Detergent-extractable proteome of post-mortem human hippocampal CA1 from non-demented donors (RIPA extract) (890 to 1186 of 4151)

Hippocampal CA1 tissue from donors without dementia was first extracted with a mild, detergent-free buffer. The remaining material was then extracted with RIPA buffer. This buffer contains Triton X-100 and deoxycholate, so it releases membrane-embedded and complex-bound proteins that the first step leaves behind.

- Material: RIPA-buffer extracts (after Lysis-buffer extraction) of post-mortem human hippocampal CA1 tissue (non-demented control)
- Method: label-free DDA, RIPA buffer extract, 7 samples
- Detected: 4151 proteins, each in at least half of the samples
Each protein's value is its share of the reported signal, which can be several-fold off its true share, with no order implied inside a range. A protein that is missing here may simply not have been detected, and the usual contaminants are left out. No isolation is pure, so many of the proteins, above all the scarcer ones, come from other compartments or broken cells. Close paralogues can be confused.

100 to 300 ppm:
ACAT2 (Acetyl-CoA acetyltransferase, cytosolic); ACLY (ATP-citrate synthase); AKAP5 (A-kinase anchor protein 5); AKR1A1 (Aldo-keto reductase family 1 member A1); AP2S1 (AP-2 complex subunit sigma); AP3B2 (AP-3 complex subunit beta-2); APEH (Acylamino-acid-releasing enzyme); APOA4 (Apolipoprotein A-IV); ARHGDIA (Rho GDP-dissociation inhibitor 1); ATP6V1C1 (V-type proton ATPase subunit C 1); BRI3BP (BRI3-binding protein); BZW2 (eIF5-mimic protein 1); CALB1 (Calbindin); CAP2 (Adenylyl cyclase-associated protein 2); CAPZB (F-actin-capping protein subunit beta); CCDC92 (Coiled-coil domain-containing protein 92); CDC42EP4 (Cdc42 effector protein 4); CDKN1B (Cyclin-dependent kinase inhibitor 1B); CDV3 (Protein CDV3 homolog); CEP170 (Centrosomal protein of 170 kDa).
CHCHD4 (Mitochondrial intermembrane space import and assembly protein 40); CLSTN1 (Calsyntenin-1); CNBP (CCHC-type zinc finger nucleic acid binding protein); CNGA1 (Cyclic nucleotide-gated channel alpha-1); CRACDL (CRACD-like protein); CXADR (Coxsackievirus and adenovirus receptor); DENR (Density-regulated protein); DHRS7 (Dehydrogenase/reductase SDR family member 7); DPYSL5 (Dihydropyrimidinase-related protein 5); DSTN (Destrin); EIF3G (Eukaryotic translation initiation factor 3 subunit G); ELAVL1 (ELAV-like protein 1); EPPK1 (Epiplakin); FAHD1 (Oxaloacetate tautomerase FAHD1, mitochondrial); FASN (Fatty acid synthase); FHIT (Bis(5'-adenosyl)-triphosphatase); FIS1 (Mitochondrial fission 1 protein); FKBP4 (Peptidyl-prolyl cis-trans isomerase FKBP4); FTL (Ferritin light chain); GAA (Lysosomal alpha-glucosidase).
GGT7 (Glutathione hydrolase 7); GNA13 (Guanine nucleotide-binding protein subunit alpha-13); GORASP2 (Golgi reassembly-stacking protein 2); GPHN (Gephyrin); GPM6B (Neuronal membrane glycoprotein M6-b); GRHPR (Glyoxylate reductase/hydroxypyruvate reductase); GRIPAP1 (GRIP1-associated protein 1); GSR (Glutathione reductase, mitochondrial); H1-0 (Histone H1.0); HAGH (Hydroxyacylglutathione hydrolase, mitochondrial); HEXB (Beta-hexosaminidase subunit beta); HNRNPA1 (Heterogeneous nuclear ribonucleoprotein A1); HNRNPL (Heterogeneous nuclear ribonucleoprotein L); HUWE1 (E3 ubiquitin-protein ligase HUWE1); IDH2 (Isocitrate dehydrogenase [NADP], mitochondrial); IGHG1 (Immunoglobulin heavy constant gamma 1); IGLC2 (Immunoglobulin lambda constant 2); ILF3 (Interleukin enhancer-binding factor 3); ILVBL (2-hydroxyacyl-CoA lyase 2); IMPG2 (Interphotoreceptor matrix proteoglycan 2).
INPP5J (Phosphatidylinositol 4,5-bisphosphate 5-phosphatase A); ITCH (E3 ubiquitin-protein ligase Itchy homolog); LAMB2 (Laminin subunit beta-2); LIMCH1 (LIM and calponin homology domains-containing protein 1); LTA4H (Leukotriene A-4 hydrolase); MAP7D1 (MAP7 domain-containing protein 1); MAP7D2 (MAP7 domain-containing protein 2); MAPRE3 (Microtubule-associated protein RP/EB family member 3); MECP2 (Methyl-CpG-binding protein 2); MTAP (S-methyl-5'-thioadenosine phosphorylase); MYDGF (Myeloid-derived growth factor); MYH10 (Myosin-10); MYL4 (Myosin light chain 4); NARS1 (Asparagine--tRNA ligase, cytoplasmic); NDUFB6 (NADH dehydrogenase [ubiquinone] 1 beta subcomplex subunit 6); NDUFB7 (NADH dehydrogenase [ubiquinone] 1 beta subcomplex subunit 7); NECAP1 (Adaptin ear-binding coat-associated protein 1); NRN1 (Neuritin); NUDC (Nuclear migration protein nudC); OS9 (Protein OS-9).
OXCT1 (Succinyl-CoA:3-ketoacid coenzyme A transferase 1, mitochondrial); PADI2 (Protein-arginine deiminase type-2); PARP1 (Poly [ADP-ribose] polymerase 1); PCDH9 (Protocadherin-9); PCMT1 (Protein-L-isoaspartate(D-aspartate) O-methyltransferase); PDLIM1 (PDZ and LIM domain protein 1); PFDN4 (Prefoldin subunit 4); PGAM1 (Phosphoglycerate mutase 1); PGD (6-phosphogluconate dehydrogenase, decarboxylating); PGRMC2 (Membrane-associated progesterone receptor component 2); PHGDH (D-3-phosphoglycerate dehydrogenase); PITHD1 (PITH domain-containing protein 1); PPIB (Peptidyl-prolyl cis-trans isomerase B); PPP1R12C (Protein phosphatase 1 regulatory subunit 12C); PRDX3 (Thioredoxin-dependent peroxide reductase, mitochondrial); PSMA5 (Proteasome subunit alpha type-5); PSMB3 (Proteasome subunit beta type-3); PSPC1 (Paraspeckle component 1); QDPR (Dihydropteridine reductase); RAB14 (Ras-related protein Rab-14).
RAB3A (Ras-related protein Rab-3A); RAB7A (Ras-related protein Rab-7a); RHO (Rhodopsin); RIDA (2-iminobutanoate/2-iminopropanoate deaminase); ROM1 (Rod outer segment membrane protein 1); RPL10A (Large ribosomal subunit protein uL1); RPN1 (Dolichyl-diphosphooligosaccharide--protein glycosyltransferase subunit 1); RPS12 (Small ribosomal subunit protein eS12); RPS5 (Small ribosomal subunit protein uS7); SCAMP5 (Secretory carrier-associated membrane protein 5); SF3A1 (Splicing factor 3A subunit 1); SLC25A12 (Electrogenic aspartate/glutamate antiporter SLC25A12, mitochondrial); SLC25A22 (Mitochondrial glutamate carrier 1); SLC8A1 (Sodium/calcium exchanger 1); SMS (Spermine synthase); SNRPC (U1 small nuclear ribonucleoprotein C); SPAG9 (C-Jun-amino-terminal kinase-interacting protein 4); STOM (Stomatin); STRAP (Serine-threonine kinase receptor-associated protein); SYNCRIP (Heterogeneous nuclear ribonucleoprotein Q).
SYNGR1 (Synaptogyrin-1); SYNPR (Synaptoporin); THOP1 (Thimet oligopeptidase); TMA7 (Translation machinery-associated protein 7); TP53BP1 (TP53-binding protein 1); TSC22D1 (TSC22 domain family protein 1); TTYH1 (Protein tweety homolog 1); UBXN1 (UBX domain-containing protein 1); WASL (Actin nucleation-promoting factor WASL); WDFY1 (WD repeat and FYVE domain-containing protein 1); WFS1 (Wolframin).

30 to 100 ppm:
ABRACL (Costars family protein ABRACL); ACTR2 (Actin-related protein 2); ACYP2 (Acylphosphatase-2); AFDN (Afadin); AFG3L2 (Mitochondrial inner membrane m-AAA protease component AFG3L2); AHCYL2 (Adenosylhomocysteinase 3); AHSA1 (Activator of 90 kDa heat shock protein ATPase homolog 1); AIF1L (Allograft inflammatory factor 1-like); AKR1B1 (Aldo-keto reductase family 1 member B1); AP2A2 (AP-2 complex subunit alpha-2); APLP2 (Amyloid beta precursor like protein 2); APPL2 (DCC-interacting protein 13-beta); ARL6IP1 (ADP-ribosylation factor-like protein 6-interacting protein 1); ATP5MJ (ATP synthase F(0) complex subunit j, mitochondrial); ATP6AP2 (Renin receptor); ATP6V0D1 (V-type proton ATPase subunit d 1); ATP6V1D (V-type proton ATPase subunit D); ATP6V1H (V-type proton ATPase subunit H); ATP8A1 (Phospholipid-transporting ATPase IA); BTBD8 (BTB/POZ domain-containing protein 8); CAMK2A (Calcium/calmodulin-dependent protein kinase type II subunit alpha); CAPG (Macrophage-capping protein); CAPZA2 (F-actin-capping protein subunit alpha-2); CCAR2 (Cell cycle and apoptosis regulator protein 2); CELSR2 (Cadherin EGF LAG seven-pass G-type receptor 2).
CFL2 (Cofilin-2); CHCHD6 (MICOS complex subunit MIC25); CHGA (Chromogranin-A); CIRBP (Cold-inducible RNA-binding protein); CKM (Creatine kinase M-type); CLASP2 (CLIP-associating protein 2); CLIC6 (Chloride intracellular channel protein 6); CNTFR (Ciliary neurotrophic factor receptor subunit alpha); COA3 (Cytochrome c oxidase assembly factor 3 homolog, mitochondrial); COL2A1 (Collagen alpha-1(II) chain); COX7A2 (Cytochrome c oxidase subunit 7A2, mitochondrial); COX7A2L (Cytochrome c oxidase subunit 7A2-like, mitochondrial); COX7C (Cytochrome c oxidase subunit 7C, mitochondrial); CPNE3 (Copine-3); CRIP2 (Cysteine-rich protein 2); CRYBA4 (Beta-crystallin A4); CRYGS (Gamma-crystallin S); CTNNB1 (Catenin beta-1); CTSH (Pro-cathepsin H); CYB5R3 (NADH-cytochrome b5 reductase 3); CYC1 (Cytochrome c1, heme protein, mitochondrial); DDT (D-dopachrome decarboxylase); DFFA (DNA fragmentation factor subunit alpha); DNAJA4 (DnaJ homolog subfamily A member 4); DNAJC9 (DnaJ homolog subfamily C member 9).
ECHS1 (Enoyl-CoA hydratase, mitochondrial); EEF1D (Elongation factor 1-delta); EIF3J (Eukaryotic translation initiation factor 3 subunit J); EIF3L (Eukaryotic translation initiation factor 3 subunit L); EIF4G1 (Eukaryotic translation initiation factor 4 gamma 1); EMC1 (ER membrane protein complex subunit 1); ENPP6 (Glycerophosphocholine cholinephosphodiesterase ENPP6); ERAP1 (Endoplasmic reticulum aminopeptidase 1); ERMP1 (Endoplasmic reticulum metallopeptidase 1); ERP44 (Endoplasmic reticulum resident protein 44); ETFB (Electron transfer flavoprotein subunit beta); F2 (Prothrombin); FBXO22 (F-box only protein 22); FKBP2 (Peptidyl-prolyl cis-trans isomerase FKBP2); FLNB (Filamin-B); FXR2 (RNA-binding protein FXR2); FXYD6 (FXYD domain-containing ion transport regulator 6); GBE1 (1,4-alpha-glucan-branching enzyme); GLG1 (Golgi apparatus protein 1); GLRX (Glutaredoxin-1); GNAI1 (Guanine nucleotide-binding protein G(i) subunit alpha-1); GNAQ (Guanine nucleotide-binding protein G(q) subunit alpha); GNB2 (Guanine nucleotide-binding protein G(I)/G(S)/G(T) subunit beta-2); GON7 (EKC/KEOPS complex subunit GON7); HNRNPUL1 (Heterogeneous nuclear ribonucleoprotein U-like protein 1).
HSDL2 (Hydroxysteroid dehydrogenase-like protein 2); IDH3A (Isocitrate dehydrogenase [NAD] subunit alpha, mitochondrial); JCHAIN (Immunoglobulin J chain); JPT2 (Jupiter microtubule associated homolog 2); LAMP1 (Lysosome-associated membrane glycoprotein 1); LAMP2 (Lysosome-associated membrane glycoprotein 2); LAMTOR5 (Ragulator complex protein LAMTOR5); LGALS3 (Galectin-3); LNPK (Endoplasmic reticulum junction formation protein lunapark); LSS (Lanosterol synthase); LUM (Lumican); MINK1 (Misshapen-like kinase 1); MYL6 (Myosin light polypeptide 6); MYOF (Myoferlin); NAP1L5 (Nucleosome assembly protein 1-like 5); NDEL1 (Nuclear distribution protein nudE-like 1); NDUFA10 (NADH dehydrogenase [ubiquinone] 1 alpha subcomplex subunit 10, mitochondrial); NDUFA2 (NADH dehydrogenase [ubiquinone] 1 alpha subcomplex subunit 2); NDUFA8 (NADH dehydrogenase [ubiquinone] 1 alpha subcomplex subunit 8); NDUFB3 (NADH dehydrogenase [ubiquinone] 1 beta subcomplex subunit 3); NUCB2 (Nucleobindin-2); PAFAH1B3 (Platelet-activating factor acetylhydrolase IB subunit alpha1); PAK1 (Serine/threonine-protein kinase PAK 1); PBXIP1 (Pre-B-cell leukemia transcription factor-interacting protein 1); PCYOX1 (Prenylcysteine oxidase 1).
PDIA4 (Protein disulfide-isomerase A4); PDLIM5 (PDZ and LIM domain protein 5); PEX14 (Peroxisomal membrane protein PEX14); PFDN1 (Prefoldin subunit 1); PFDN5 (Prefoldin subunit 5); PGLS (6-phosphogluconolactonase); PGM1 (Phosphoglucomutase-1); PHF5A (PHD finger-like domain-containing protein 5A); PIR (Pirin); PODXL (Podocalyxin); PPAT (Amidophosphoribosyltransferase); PPP1R1B (Protein phosphatase 1 regulatory subunit 1B); PPP1R2 (Protein phosphatase inhibitor 2); PRAF2 (PRA1 family protein 2); PRRC2C (Protein PRRC2C); PRXL2A (Peroxiredoxin-like 2A); PSMB2 (Proteasome subunit beta type-2); PSMC5 (26S proteasome regulatory subunit 8); PSMD1 (26S proteasome non-ATPase regulatory subunit 1); PSMD6 (26S proteasome non-ATPase regulatory subunit 6); PTPRU (Receptor-type tyrosine-protein phosphatase U); PYGM (Glycogen phosphorylase, muscle form); RALY (RNA-binding protein Raly); RAN (GTP-binding nuclear protein Ran); RHOA (Transforming protein RhoA).
RHOB (Rho-related GTP-binding protein RhoB); RPA2 (Replication protein A 32 kDa subunit); RPLP0 (Large ribosomal subunit protein uL10); RUFY3 (Protein RUFY3); S100A9 (Protein S100-A9); SARNP (SAP domain-containing ribonucleoprotein); SCAMP3 (Secretory carrier-associated membrane protein 3); SCG5 (Neuroendocrine protein 7B2); SCN2B (Sodium channel regulatory subunit beta-2); SDHB (Succinate dehydrogenase [ubiquinone] iron-sulfur subunit, mitochondrial); SEPTIN11 (Septin-11); SEPTIN3 (Neuronal-specific septin-3); SEPTIN5 (Septin-5); SERPINB9 (Serpin B9); SERPINC1 (Antithrombin-III); SF3B2 (Splicing factor 3B subunit 2); SH3GL3 (Endophilin-A3); SLC12A2 (Solute carrier family 12 member 2); SLC25A11 (Mitochondrial 2-oxoglutarate/malate carrier protein); SLC32A1 (Vesicular inhibitory amino acid transporter); SLC8A2 (Sodium/calcium exchanger 2); SRCIN1 (SRC kinase signaling inhibitor 1); SSBP1 (Single-stranded DNA-binding protein, mitochondrial); STAM (Signal transducing adapter molecule 1); SYN3 (Synapsin-3).
TAGLN2 (Transgelin-2); TBC1D24 (TBC1 domain family member 24); TECR (Very-long-chain enoyl-CoA reductase); TIMM9 (Mitochondrial import inner membrane translocase subunit Tim9); TMCO1 (Calcium load-activated calcium channel); TMEM109 (Voltage-gated monoatomic cation channel TMEM109); TMSB10 (Thymosin beta-10); TPD52L1 (Tumor protein D53); TSN (Translin); TUBB2A (Tubulin beta-2A chain); UBL4A (Ubiquitin-like protein 4A); UFD1 (Ubiquitin recognition factor in ER-associated degradation protein 1); UFM1 (Ubiquitin-fold modifier 1); VPS35 (Vacuolar protein sorting-associated protein 35); VPS53 (Vacuolar protein sorting-associated protein 53 homolog); XPOT (Exportin-T).